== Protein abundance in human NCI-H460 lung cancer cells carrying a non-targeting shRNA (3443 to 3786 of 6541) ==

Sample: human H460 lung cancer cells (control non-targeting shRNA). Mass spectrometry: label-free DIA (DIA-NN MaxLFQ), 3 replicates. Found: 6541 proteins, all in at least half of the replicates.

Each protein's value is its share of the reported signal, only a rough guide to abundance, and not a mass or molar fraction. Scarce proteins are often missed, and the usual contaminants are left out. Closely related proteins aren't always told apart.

gene,protein_name,share (ppm),found_in
PTPN12,Tyrosine-protein phosphatase non-receptor type 12,38,3/3
ARRB1,Beta-arrestin-1,38,3/3
ARHGAP6,Rho GTPase-activating protein 6,38,3/3
C5orf22,UPF0489 protein C5orf22,38,3/3
PPP4R1,Serine/threonine-protein phosphatase 4 regulatory subunit 1,38,3/3
TRAPPC13,Trafficking protein particle complex subunit 13,38,3/3
CD58,Lymphocyte function-associated antigen 3,38,3/3
VIRMA,Protein virilizer homolog,38,3/3
CPSF4,Cleavage and polyadenylation specificity factor subunit 4,38,3/3
BDH2,Dehydrogenase/reductase SDR family member 6,38,3/3
ATP6V1H,V-type proton ATPase subunit H,38,3/3
CDYL,Chromodomain Y-like protein,38,3/3
TRAPPC2L,Trafficking protein particle complex subunit 2-like protein,38,3/3
KIAA2013,Uncharacterized protein KIAA2013,38,3/3
DYNC1LI2,Cytoplasmic dynein 1 light intermediate chain 2,38,3/3
PDLIM4,PDZ and LIM domain protein 4,38,3/3
ANXA3,Annexin A3,38,3/3
TRAPPC6B,Trafficking protein particle complex subunit 6B,38,3/3
MAP3K20,Mitogen-activated protein kinase kinase kinase 20,38,3/3
SNRNP27,U4/U6.U5 small nuclear ribonucleoprotein 27 kDa protein,38,3/3
UBE2L6,Ubiquitin/ISG15-conjugating enzyme E2 L6,38,3/3
USP8,Ubiquitin carboxyl-terminal hydrolase 8,38,3/3
STX17,Syntaxin-17,38,3/3
PIK3R4,Phosphoinositide 3-kinase regulatory subunit 4,38,3/3
FASTKD1,"FAST kinase domain-containing protein 1, mitochondrial",38,3/3
MVK,Mevalonate kinase,38,3/3
CYBC1,Cytochrome b-245 chaperone 1,38,3/3
VPS33A,Vacuolar protein sorting-associated protein 33A,38,3/3
KMT2D,Histone-lysine N-methyltransferase 2D,38,3/3
RRAS2,Ras-related protein R-Ras2,38,3/3
PRKAB1,5'-AMP-activated protein kinase subunit beta-1,38,3/3
GSTM2,Glutathione S-transferase Mu 2,38,3/3
NACC1,Nucleus accumbens-associated protein 1,38,3/3
SCRN3,Secernin-3,38,3/3
AAMP,Angio-associated migratory cell protein,38,3/3
HDHD3,Haloacid dehalogenase-like hydrolase domain-containing protein 3,38,3/3
MLH1,DNA mismatch repair protein Mlh1,38,3/3
ATF2,Cyclic AMP-dependent transcription factor ATF-2,38,3/3
USP9Y,Ubiquitin carboxyl-terminal hydrolase 9Y,38,3/3
OS9,Protein OS-9,38,3/3
TMEM63B,Mechanosensitive cation channel TMEM63B,38,3/3
AGO1,Protein argonaute-1,38,3/3
RBMX2,"RNA-binding motif protein, X-linked 2",38,3/3
KNSTRN,Small kinetochore-associated protein,38,3/3
ARAP1,"Arf-GAP with Rho-GAP domain, ANK repeat and PH domain-containing protein 1",38,3/3
MIOS,GATOR2 complex protein MIOS,38,3/3
MORF4L1,Mortality factor 4-like protein 1,38,3/3
POP7,Ribonuclease P protein subunit p20,38,3/3
QPCTL,Glutaminyl-peptide cyclotransferase-like protein,38,3/3
INTS10,Integrator complex subunit 10,38,3/3
GSK3A,Glycogen synthase kinase-3 alpha,37,3/3
AACS,Acetoacetyl-CoA synthetase,37,3/3
INTS5,Integrator complex subunit 5,37,3/3
RRN3,RNA polymerase I-specific transcription initiation factor RRN3,37,3/3
GEMIN2,Gem-associated protein 2,37,3/3
TBP,TATA-box-binding protein,37,3/3
TIMM10B,Mitochondrial import inner membrane translocase subunit Tim10 B,37,3/3
ARFGEF1,Brefeldin A-inhibited guanine nucleotide-exchange protein 1,37,3/3
PRTFDC1,Phosphoribosyltransferase domain-containing protein 1,37,3/3
NUDT16L1,Tudor-interacting repair regulator protein,37,3/3
TTI2,TELO2-interacting protein 2,37,3/3
SLC38A1,Sodium-coupled neutral amino acid symporter 1,37,3/3
GTPBP3,"5-taurinomethyluridine-[tRNA] synthase subunit GTPB3, mitochondrial",37,3/3
INTS9,Integrator complex subunit 9,37,3/3
NOSIP,Nitric oxide synthase-interacting protein,37,3/3
SLAIN2,SLAIN motif-containing protein 2,37,3/3
MRPL1,Large ribosomal subunit protein uL1m,37,3/3
ERBIN,Erbin,37,3/3
RBM33,RNA-binding protein 33,37,3/3
RPS6KA1,Ribosomal protein S6 kinase alpha-1,37,3/3
AKAP8,A-kinase anchor protein 8,37,3/3
GAA,Lysosomal alpha-glucosidase,37,3/3
PUS7L,Pseudouridylate synthase PUS7L,37,3/3
IRAK4,Interleukin-1 receptor-associated kinase 4,37,3/3
PHF23,PHD finger protein 23,37,3/3
SCFD2,Sec1 family domain-containing protein 2,37,3/3
FBXL12,F-box/LRR-repeat protein 12,37,3/3
AKAP17A,A-kinase anchor protein 17A,37,3/3
RAMAC,RNA guanine-N7 methyltransferase activating subunit,37,3/3
ZBTB8OS,Protein archease,37,3/3
POM121C,Nuclear envelope pore membrane protein POM 121C,37,3/3
TMEM209,Transmembrane protein 209,37,3/3
MECP2,Methyl-CpG-binding protein 2,37,3/3
GTF2H3,General transcription factor IIH subunit 3,37,3/3
PPP1R9B,Neurabin-2,37,3/3
NCBP3,Nuclear cap-binding protein subunit 3,37,3/3
BIRC6,Dual E2 ubiquitin-conjugating enzyme/E3 ubiquitin-protein ligase BIRC6,37,3/3
EEA1,Early endosome antigen 1,37,3/3
HIRA,Protein HIRA,37,3/3
ABRAXAS2,BRISC complex subunit Abraxas 2,37,3/3
COTL1,Coactosin-like protein,37,3/3
SLC4A1AP,Kanadaptin,37,3/3
PACSIN3,Protein kinase C and casein kinase substrate in neurons protein 3,37,3/3
CEP44,Centrosomal protein of 44 kDa,37,3/3
PSTPIP2,Proline-serine-threonine phosphatase-interacting protein 2,37,3/3
BCR,Breakpoint cluster region protein,37,3/3
CDC40,Pre-mRNA-processing factor 17,37,3/3
TIMM23,Mitochondrial import inner membrane translocase subunit Tim23,37,3/3
UBR2,E3 ubiquitin-protein ligase UBR2,37,3/3
MAPKAPK3,MAP kinase-activated protein kinase 3,37,3/3
ORC5,Origin recognition complex subunit 5,37,3/3
ARL15,ADP-ribosylation factor-like protein 15,37,3/3
CLIP1,CAP-Gly domain-containing linker protein 1,37,3/3
CAMKK2,Calcium/calmodulin-dependent protein kinase kinase 2,36,3/3
MNAT1,CDK-activating kinase assembly factor MAT1,36,3/3
TMEM192,Transmembrane protein 192,36,3/3
MRM1,"rRNA methyltransferase 1, mitochondrial",36,3/3
PDCL,Phosducin-like protein,36,3/3
XPA,DNA repair protein complementing XP-A cells,36,3/3
BCKDHB,"2-oxoisovalerate dehydrogenase subunit beta, mitochondrial",36,3/3
SPIN1,Spindlin-1,36,3/3
RFX1,MHC class II regulatory factor RFX1,36,3/3
ATRAID,All-trans retinoic acid-induced differentiation factor,36,3/3
ERGIC3,Endoplasmic reticulum-Golgi intermediate compartment protein 3,36,3/3
PDPR,"Pyruvate dehydrogenase phosphatase regulatory subunit, mitochondrial",36,3/3
ACOX1,Peroxisomal acyl-coenzyme A oxidase 1,36,3/3
BPHL,Serine hydrolase BPHL,36,3/3
LIMD1,LIM domain-containing protein 1,36,3/3
NUDT2,Bis(5'-nucleosyl)-tetraphosphatase [asymmetrical],36,3/3
CCDC51,Mitochondrial potassium channel,36,3/3
INTS8,Integrator complex subunit 8,36,3/3
KSR1,Kinase suppressor of Ras 1,36,3/3
DNAJC1,DnaJ homolog subfamily C member 1,36,3/3
DDX28,Probable ATP-dependent RNA helicase DDX28,36,3/3
RRM2B,Ribonucleoside-diphosphate reductase subunit M2 B,36,3/3
ULBP2,UL16-binding protein 2,36,3/3
USP16,Ubiquitin carboxyl-terminal hydrolase 16,36,3/3
ERMAP,Erythroid membrane-associated protein,36,3/3
DNAJA3,"DnaJ homolog subfamily A member 3, mitochondrial",36,3/3
LRRC57,Leucine-rich repeat-containing protein 57,36,3/3
FAM120A,Constitutive coactivator of PPAR-gamma-like protein 1,36,3/3
SLC25A19,Mitochondrial thiamine pyrophosphate carrier,36,3/3
PI4KB,Phosphatidylinositol 4-kinase beta,36,3/3
GOLGA3,Golgin subfamily A member 3,36,3/3
CNOT2,CCR4-NOT transcription complex subunit 2,36,3/3
DSN1,Kinetochore-associated protein DSN1 homolog,36,3/3
HAUS5,HAUS augmin-like complex subunit 5,36,3/3
PPT1,Palmitoyl-protein thioesterase 1,36,3/3
GRPEL2,"GrpE protein homolog 2, mitochondrial",36,3/3
POLR1F,DNA-directed RNA polymerase I subunit RPA43,36,3/3
PIN1,Peptidyl-prolyl cis-trans isomerase NIMA-interacting 1,36,3/3
CENPU,Centromere protein U,36,3/3
LYSMD2,LysM and putative peptidoglycan-binding domain-containing protein 2,36,3/3
WASH3P/WASH2P,Putative WAS protein family homolog 3,36,3/3
MAPT,Microtubule-associated protein tau,36,3/3
SNUPN,Snurportin-1,36,3/3
CIR1,Corepressor interacting with RBPJ 1,36,3/3
WARS2,"Tryptophan--tRNA ligase, mitochondrial",36,3/3
KLC2,Kinesin light chain 2,36,3/3
GALNT12,Polypeptide N-acetylgalactosaminyltransferase 12,36,3/3
GLE1,mRNA export factor GLE1,36,3/3
SUZ12,Polycomb protein SUZ12,36,3/3
BCS1L,Mitochondrial chaperone BCS1,36,3/3
XPR1,Solute carrier family 53 member 1,36,3/3
INPPL1,"Phosphatidylinositol 3,4,5-trisphosphate 5-phosphatase 2",36,3/3
DMTN,Dematin,36,3/3
MRPS30,Large ribosomal subunit protein mL65,35,3/3
UBE4A,Ubiquitin conjugation factor E4 A,35,3/3
DPH5,Diphthine methyl ester synthase,35,3/3
ZNF346,Zinc finger protein 346,35,3/3
MCRIP1,Mapk-regulated corepressor-interacting protein 1,35,3/3
TOM1L1,TOM1-like protein 1,35,3/3
TRIT1,tRNA dimethylallyltransferase,35,3/3
MAP2K7,Dual specificity mitogen-activated protein kinase kinase 7,35,3/3
SMAD1,Mothers against decapentaplegic homolog 1,35,3/3
RNGTT,mRNA-capping enzyme,35,3/3
CHAC2,Glutathione-specific gamma-glutamylcyclotransferase 2,35,3/3
MRPS33,Small ribosomal subunit protein mS33,35,3/3
RNF20,E3 ubiquitin-protein ligase BRE1A,35,3/3
PRDM9,Histone-lysine N-methyltransferase PRDM9,35,2/3
RFT1,Man(5)GlcNAc(2)-PP-dolichol translocation protein RFT1,35,3/3
NHSL3,NHS-like protein 3,35,3/3
PHF10,PHD finger protein 10,35,3/3
TUT7,Terminal uridylyltransferase 7,35,3/3
TRADD,Tumor necrosis factor receptor type 1-associated DEATH domain protein,35,3/3
OXNAD1,Oxidoreductase NAD-binding domain-containing protein 1,35,3/3
BECN1,Beclin-1,35,3/3
HDAC7,Histone deacetylase 7,35,3/3
MEN1,Menin,35,3/3
COIL,Coilin,35,3/3
BRD8,Bromodomain-containing protein 8,35,3/3
MRPL40,Large ribosomal subunit protein mL40,35,3/3
ATM,Serine-protein kinase ATM,35,3/3
RRP7A,Ribosomal RNA-processing protein 7 homolog A,35,3/3
FTO,Alpha-ketoglutarate-dependent dioxygenase FTO,35,3/3
SMC6,Structural maintenance of chromosomes protein 6,35,3/3
STAM2,Signal transducing adapter molecule 2,35,3/3
TOR3A,Torsin-3A,35,3/3
ARHGEF12,Rho guanine nucleotide exchange factor 12,35,3/3
PRKCQ,Protein kinase C theta type,35,3/3
PCCA,"Propionyl-CoA carboxylase alpha chain, mitochondrial",35,3/3
DHX33,ATP-dependent RNA helicase DHX33,35,3/3
WDR4,tRNA (guanine-N(7)-)-methyltransferase non-catalytic subunit WDR4,35,3/3
SAP130,Histone deacetylase complex subunit SAP130,35,3/3
STAG1,Cohesin subunit SA-1,35,3/3
DCAF1,DDB1- and CUL4-associated factor 1,35,3/3
CIT,Citron Rho-interacting kinase,35,3/3
MED25,Mediator of RNA polymerase II transcription subunit 25,35,3/3
USP3,Ubiquitin carboxyl-terminal hydrolase 3,35,3/3
MAU2,MAU2 chromatid cohesion factor homolog,35,3/3
PARD3,Partitioning defective 3 homolog,35,3/3
CENPB,Major centromere autoantigen B,35,3/3
TP53BP1,TP53-binding protein 1,34,3/3
GUF1,"Translation factor GUF1, mitochondrial",34,3/3
PTK2,Focal adhesion kinase 1,34,3/3
STX10,Syntaxin-10,34,3/3
COPS7A,COP9 signalosome complex subunit 7a,34,3/3
POLA2,DNA polymerase alpha subunit B,34,3/3
TLK1,Serine/threonine-protein kinase tousled-like 1,34,3/3
SMYD2,N-lysine methyltransferase SMYD2,34,3/3
HSPA2,Heat shock-related 70 kDa protein 2,34,3/3
PKMYT1,Membrane-associated tyrosine- and threonine-specific cdc2-inhibitory kinase,34,3/3
DPY19L1,Protein C-mannosyl-transferase DPY19L1,34,3/3
PIK3R1,Phosphatidylinositol 3-kinase regulatory subunit alpha,34,3/3
AAMDC,Mth938 domain-containing protein,34,3/3
MED17,Mediator of RNA polymerase II transcription subunit 17,34,3/3
DNAJB4,DnaJ homolog subfamily B member 4,34,3/3
CEBPB,CCAAT/enhancer-binding protein beta,34,3/3
STXBP5,Syntaxin-binding protein 5,34,3/3
EYA3,Protein phosphatase EYA3,34,3/3
STX8,Syntaxin-8,34,3/3
IPO13,Importin-13,34,3/3
NCS1,Neuronal calcium sensor 1,34,3/3
VPS52,Vacuolar protein sorting-associated protein 52 homolog,34,3/3
HSF1,Heat shock factor protein 1,34,3/3
SETD3,Actin-histidine N-methyltransferase,34,3/3
ARMCX3,Armadillo repeat-containing X-linked protein 3,34,3/3
GPSM1,G-protein-signaling modulator 1,34,3/3
STK4,Serine/threonine-protein kinase 4,34,3/3
TOP3B,DNA topoisomerase 3-beta-1,34,3/3
PPHLN1,Periphilin-1,34,3/3
CIP2A,Protein CIP2A,34,3/3
INTS11,Integrator complex subunit 11,34,3/3
RAB24,Ras-related protein Rab-24,34,3/3
TMED1,Transmembrane emp24 domain-containing protein 1,34,3/3
MED1,Mediator of RNA polymerase II transcription subunit 1,34,3/3
VPS26B,Vacuolar protein sorting-associated protein 26B,34,3/3
BPTF,Nucleosome-remodeling factor subunit BPTF,34,3/3
PEX5,Peroxisomal targeting signal 1 receptor,34,3/3
PPM1B,Protein phosphatase 1B,34,3/3
VRK2,Serine/threonine-protein kinase VRK2,34,3/3
DMAC2L,"ATP synthase subunit s, mitochondrial",34,3/3
RPP30,Ribonuclease P protein subunit p30,34,3/3
FABP5,Fatty acid-binding protein 5,34,3/3
OARD1,ADP-ribose glycohydrolase OARD1,34,3/3
KDSR,3-ketodihydrosphingosine reductase,34,3/3
MTIF2,"Translation initiation factor IF-2, mitochondrial",34,3/3
CNTRL,Centriolin,34,3/3
CCDC25,Coiled-coil domain-containing protein 25,34,3/3
GATC,"Glutamyl-tRNA(Gln) amidotransferase subunit C, mitochondrial",34,3/3
ARID1B,AT-rich interactive domain-containing protein 1B,34,3/3
TBPL1,TATA box-binding protein-like 1,34,3/3
DROSHA,Ribonuclease 3,34,3/3
AURKB,Aurora kinase B,34,3/3
UBP1,Upstream-binding protein 1,34,3/3
MOB2,MOB kinase activator 2,34,3/3
RIPK2,Receptor-interacting serine/threonine-protein kinase 2,34,3/3
SIAE,Sialate O-acetylesterase,34,3/3
FBXL20,F-box/LRR-repeat protein 20,34,3/3
TESC,Calcineurin B homologous protein 3,34,3/3
UBQLN2,Ubiquilin-2,34,3/3
CHMP7,Charged multivesicular body protein 7,34,3/3
FN1,Fibronectin,34,3/3
RMC1,Regulator of MON1-CCZ1 complex,34,3/3
DOCK8,Dedicator of cytokinesis protein 8,34,3/3
ANKRD27,Ankyrin repeat domain-containing protein 27,34,3/3
EARS2,"Nondiscriminating glutamyl-tRNA synthetase EARS2, mitochondrial",34,3/3
LGALS8,Galectin-8,34,3/3
RBM24/RBM38,RNA-binding protein 24,34,3/3
MED27,Mediator of RNA polymerase II transcription subunit 27,34,3/3
WDR11,WD repeat-containing protein 11,34,3/3
PMF1,Polyamine-modulated factor 1,34,3/3
MTMR6,"Phosphatidylinositol-3,5-bisphosphate 3-phosphatase MTMR6",34,3/3
SLC25A36,Solute carrier family 25 member 36,33,3/3
NUB1,NEDD8 ultimate buster 1,33,3/3
GYS1,"Glycogen [starch] synthase, muscle",33,3/3
MARK3,MAP/microtubule affinity-regulating kinase 3,33,3/3
VARS2,"Valine--tRNA ligase, mitochondrial",33,3/3
PHF3,PHD finger protein 3,33,3/3
GALNT1,Polypeptide N-acetylgalactosaminyltransferase 1,33,3/3
UBE2T,Ubiquitin-conjugating enzyme E2 T,33,3/3
FIBP,Acidic fibroblast growth factor intracellular-binding protein,33,3/3
NR2C2,Nuclear receptor subfamily 2 group C member 2,33,3/3
ANKMY2,Ankyrin repeat and MYND domain-containing protein 2,33,3/3
TNFAIP8,Tumor necrosis factor alpha-induced protein 8,33,3/3
GPT2,Alanine aminotransferase 2,33,3/3
SP3,Transcription factor Sp3,33,3/3
COX19,Cytochrome c oxidase assembly protein COX19,33,3/3
PIK3C3,Phosphatidylinositol 3-kinase catalytic subunit type 3,33,3/3
MMADHC,Cobalamin trafficking protein CblD,33,3/3
HS2ST1,Heparan sulfate 2-O-sulfotransferase 1,33,3/3
HRC,Sarcoplasmic reticulum histidine-rich calcium-binding protein,33,3/3
UQCC4,Ubiquinol-cytochrome c reductase complex assembly factor 4,33,3/3
SLC7A6OS,Probable RNA polymerase II nuclear localization protein SLC7A6OS,33,3/3
TMBIM6,Bax inhibitor 1,33,3/3
B2M,Beta-2-microglobulin,33,3/3
SLC30A7,Zinc transporter 7,33,3/3
KEAP1,Kelch-like ECH-associated protein 1,33,3/3
SPTLC2,Serine palmitoyltransferase 2,33,3/3
CC2D1B,Coiled-coil and C2 domain-containing protein 1B,33,3/3
PLEKHF1,Pleckstrin homology domain-containing family F member 1,33,3/3
NMNAT1,Nicotinamide/nicotinic acid mononucleotide adenylyltransferase 1,33,3/3
RSRC2,Arginine/serine-rich coiled-coil protein 2,33,3/3
MRPS11,Small ribosomal subunit protein uS11m,33,3/3
S100A4,Protein S100-A4,33,3/3
ENOSF1,Mitochondrial enolase superfamily member 1,33,3/3
SSX2IP,Afadin- and alpha-actinin-binding protein,33,3/3
STK38L,Serine/threonine-protein kinase 38-like,33,3/3
CORO2A,Coronin-2A,33,3/3
XRCC4,DNA repair protein XRCC4,33,3/3
NT5DC3,5'-nucleotidase domain-containing protein 3,33,3/3
EI24,Etoposide-induced protein 2.4 homolog,33,3/3
WASHC2C,WASH complex subunit 2C,33,3/3
B3GAT3,Galactosylgalactosylxylosylprotein 3-beta-glucuronosyltransferase 3,33,3/3
ELP4,Elongator complex protein 4,33,3/3
HOXB9,Homeobox protein Hox-B9,33,3/3
EXOC8,Exocyst complex component 8,33,3/3
MTG2,Mitochondrial ribosome-associated GTPase 2,33,3/3
RRP36,Ribosomal RNA processing protein 36 homolog,33,3/3
SYVN1,E3 ubiquitin-protein ligase synoviolin,33,3/3
ECD,Protein ecdysoneless homolog,33,3/3
KNOP1,Lysine-rich nucleolar protein 1,33,3/3
MPZL1,Myelin protein zero-like protein 1,33,3/3
RNF123,E3 ubiquitin-protein ligase RNF123,33,3/3
EAF1,ELL-associated factor 1,33,3/3
AIDA,"Axin interactor, dorsalization-associated protein",33,3/3
SPNS1,Protein spinster homolog 1,32,3/3
USE1,Vesicle transport protein USE1,32,3/3
PGM2L1,"Glucose 1,6-bisphosphate synthase",32,3/3
TMEM263,Transmembrane protein 263,32,3/3
HOOK3,Protein Hook homolog 3,32,3/3
NFATC3,"Nuclear factor of activated T-cells, cytoplasmic 3",32,3/3
DNAJC6,Auxilin,32,3/3
MECR,"Enoyl-[acyl-carrier-protein] reductase, mitochondrial",32,3/3
NDUFAF7,"Protein arginine methyltransferase NDUFAF7, mitochondrial",32,3/3
PKN3,Serine/threonine-protein kinase N3,32,3/3
PPP4R3B,Serine/threonine-protein phosphatase 4 regulatory subunit 3B,32,3/3
POFUT2,GDP-fucose protein O-fucosyltransferase 2,32,3/3
SCAF8,SR-related and CTD-associated factor 8,32,3/3
CCDC12,Coiled-coil domain-containing protein 12,32,3/3
TSPAN13,Tetraspanin-13,32,3/3
LRRC20,Leucine-rich repeat-containing protein 20,32,3/3
PRKD2,Serine/threonine-protein kinase D2,32,3/3
FBXO30,F-box only protein 30,32,3/3